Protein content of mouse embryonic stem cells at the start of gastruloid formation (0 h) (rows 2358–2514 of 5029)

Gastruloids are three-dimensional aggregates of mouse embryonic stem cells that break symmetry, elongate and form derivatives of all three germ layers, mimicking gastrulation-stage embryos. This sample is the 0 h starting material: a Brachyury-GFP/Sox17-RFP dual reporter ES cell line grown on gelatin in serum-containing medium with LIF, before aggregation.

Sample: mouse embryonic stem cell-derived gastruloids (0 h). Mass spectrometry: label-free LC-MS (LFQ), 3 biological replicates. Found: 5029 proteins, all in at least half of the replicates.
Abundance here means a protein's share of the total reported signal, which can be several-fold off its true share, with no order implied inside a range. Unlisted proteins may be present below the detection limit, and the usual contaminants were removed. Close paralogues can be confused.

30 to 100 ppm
gene	accession
1810009A15Rik	Q9D937
Aagab	Q8R2R3
Aamp	Q8K2C1
Abi1	B7ZCU2
Acot13	Q9CQR4
Adprs	Q8CG72
Agfg1	Q8K2K6
Alg13	Q9D8C3
Ap2s1	P62743
Arpc3	Q9JM76
Arpc5	Q9CPW4
Asrgl1	Q8C0M9
Atg3	Q9CPX6
Atp5if1	O35143
Atp6v0a1	Q9Z1G4
Bag3	Q9JLV1
Bcas3	Q8CCN5
Bod1l	E9Q6J5
Cbl	P22682
Cd2bp2	Q9CWK3
Cdc123	Q8CII2
Cdc27	A2A6Q5
Cdc34	Q8CFI2
Cdipt	Q8VDP6
Chaf1b	Q9D0N7
Chd8	Q09XV5
Chek1	O35280
Chmp2a	Q9DB34
Cit	P49025
Cmas	Q99KK2
Cog7	Q3UM29
Copz1	P61924
Cox7c	P17665
Cpsf4	Q8BQZ5
Cpt1a	P97742
Cryzl1	Q921W4
Csnk1d	Q9DC28
Ctbp1	O88712
Dhx32	Q8BZS9
Dhx38	Q80X98
Dnaja3	Q3TJA9
Dnajc3	Q91YW3
Eif4a2	P10630
Eml2	Q7TNG5
Ephx1	Q9D379
Exoc4	O35382
Fbxo15	Q9QZN0
Fbxo2	Q80UW2
Fpgs	P48760
Gclc	P97494
Gga3	Q8BMI3
Glul	P15105
Gm45927	B2M0S2
Gmppa	Q922H4
Golgb1	E9QAH1
Golm1	Q91XA2
Gpatch8	A2A6A1
Gpd1l	Q3ULJ0
Gpt2	Q8BGT5
Gpx1	P11352
Hexa	P29416
Hexim1	Q8R409
Hook1	Q8BIL5
Ilk	O55222
Ipo8	Q7TMY7
Isoc2a	P85094
Iws1	Q8C1D8
Kdm3a	Q6PCM1
Kif3b	Q61771
Lama5	Q61001
Lin7c	O88952
Lsm6	P62313
Lsm7	Q9CQQ8
Mark2	Q05512
Mcam	Q8R2Y2
Mccc1	Q99MR8
Me1	P06801
Memo1	Q91VH6
Mfge8	P21956
Mon2	Q80TL7
Mrpl3	Q99N95
Mrpl38	Q8K2M0
Mrpl9	Q99N94
Mtco1	P00397
Naa40	Q8VE10
Naprt	Q8CC86
Ncbp2	Q9CQ49
Ndufb8	Q9D6J5
Ndufb9	Q9CQJ8
Nelfb	Q8C4Y3
Nelfcd	Q922L6
Nid1	P10493
Nosip	Q9D6T0
Nqo1	Q64669
Nsd1	O88491
Nup210	Q9QY81
Ostf1	Q62422
Pc	Q05920
Pdhx	Q8BKZ9
Pdk3	Q922H2
Pip4k2b	Q80XI4
Pkn2	Q8BWW9
Plcd1	Q8R3B1
Plekha7	Q3UIL6
Polr1e	Q8K202
Ppif	Q99KR7
Ppp2r5c	Q60996
Ppp3cb	P48453
Ppp4r1	Q8K2V1
Prmt3	Q922H1
Prrc2b	Q7TPM1
Psme3ip1	Q91WE2
Psmg3	Q9CZH3
Rab8a	P55258
Raf1	Q99N57
Ralbp1	Q62172
Rcor2	Q8C796
Rras2	P62071
S100a11	P50543
Sap130	Q8BIH0
Scaf8	Q6DID3
Scarb2	O35114
Sdf2l1	Q9ESP1
Sec11a	Q9R0P6
Sec63	Q8VHE0
Sh3bgrl3	Q91VW3
Skic3	F8VPK0
Slc38a4	Q8R1S9
Slc7a3	P70423
Smap	Q9R0P4
Smtnl2	Q8CI12
Sptlc2	P97363
Stn1	Q8K2X3
Swi5	Q8K3D3
Taf6	Q62311
Tcea3	P23881
Tdp1	Q8BJ37
Thoc3	Q8VE80
Tma7	Q8K003
Tmem167a	Q9CR64
Tmem209	Q8BRG8
Trappc3	O55013
Trip11	E9Q512
Trmt1l	A2RSY6
Tubgcp2	Q921G8
Tut1	Q8R3F9
Uba5	Q8VE47
Upf2	A2AT37
Usp19	Q3UJD6
Usp38	Q8BW70
Utp25	Q8BTT6
Vkorc1l1	Q6TEK5
Vps26b	Q8C0E2
Zfp57	Q8C6P8
Znf281	Q99LI5
Znf512	Q69Z99
Znf609	Q8BZ47